**rplI Large ribosomal subunit protein bL9, Pseudomonas putida [Q88DF1]**

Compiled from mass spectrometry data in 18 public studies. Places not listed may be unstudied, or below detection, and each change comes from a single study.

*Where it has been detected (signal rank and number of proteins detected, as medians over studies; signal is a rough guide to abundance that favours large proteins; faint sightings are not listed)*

• cultured cells: #63 of 2000 (17 studies, middle half 29 to 100)

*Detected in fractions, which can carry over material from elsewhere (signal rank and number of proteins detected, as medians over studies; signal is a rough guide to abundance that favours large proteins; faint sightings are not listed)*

• cultured cells, membranes: #120 of 2400 (1 study)

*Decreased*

• membrane-enriched fraction of cultured Pseudomonas putida BIRD-1 ΔaepXVW mutant cells; 2-aminoethylphosphonate as sole phosphorus source vs low phosphate: 2.3-fold (n=3)
• Pseudomonas putida KT2440 wild-type strain cultures; acetate vs glucose as carbon source: 1.5-fold (n=3)
• Pseudomonas putida KT2440 isoprenol-producing CRISPRi strains; CRISPRi of PP_0812, PP_0815 vs control strain: 1.9-fold (n=3)
• Pseudomonas putida KT2440 isoprenol-producing CRISPRi strains; CRISPRi of PP_0813, PP_0814 vs control strain: 1.5-fold (n=3)
• Pseudomonas putida KT2440 isoprenol-producing CRISPRi strains; CRISPRi of PP_0813, PP_0815, PP_1317 vs control strain: 1.6-fold (n=3)
• Pseudomonas putida KT2440 CRISPRi strains engineered for isoprenol production; CRISPRi PP_0368+PP_0751+PP_0812+PP_0815 vs control strain: 1.6-fold (n=3)
• Pseudomonas putida KT2440 CRISPRi strains engineered for isoprenol production; CRISPRi PP_0368+PP_0751+PP_0812 vs control strain: 1.7-fold (n=3)
• Pseudomonas putida KT2440 CRISPRi strains engineered for isoprenol production; CRISPRi PP_0368+PP_0751+PP_0813 vs control strain: 1.5-fold (n=3)
• Pseudomonas putida KT2440 CRISPRi strains engineered for isoprenol production; CRISPRi PP_0368+PP_0812+PP_0814 vs control strain: 1.6-fold (n=3); this study has 3 more such comparisons

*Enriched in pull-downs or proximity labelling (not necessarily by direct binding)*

• Pseudomonas putida KT2440 cells labeled in situ and enriched on streptavidin; PQQ2 probe vs native PQQ: 3.5-fold (n=4)
• Pseudomonas putida KT2440 cells labeled in situ and enriched on streptavidin; PQQ4 probe vs native PQQ: 2.6-fold (n=4)